== Melanoma-associated antigen D1 (MAGED1), Sus scrofa ==

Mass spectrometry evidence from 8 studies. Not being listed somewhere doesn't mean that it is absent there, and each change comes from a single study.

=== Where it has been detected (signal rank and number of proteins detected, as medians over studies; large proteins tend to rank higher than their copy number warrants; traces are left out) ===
WSL cells  #1900 of 3600 (1 study)
liver  #2800 of 5600 (1 study)
granulosa cells  #2100 of 3100 (1 study)
longissimus dorsi muscle  #2800 of 5100 (1 study)
pancreatic ductal organoids  #4000 of 8300 (1 study)
lung  #3500 of 6100 (1 study)
anterior pituitary cells  #4400 of 6400 (1 study)

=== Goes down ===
240 days vs 60 days of age, in backfat of Ningxiang barrow pigs: 2.1x (n=3)
360 days vs 60 days of age, in backfat of Ningxiang barrow pigs: 2.1x (n=3)
6 months vs 0 months old, large-body Lijiang pigs, in longissimus dorsi muscle of large-body Lijiang pigs: quantified only in large 0 mo (n=3)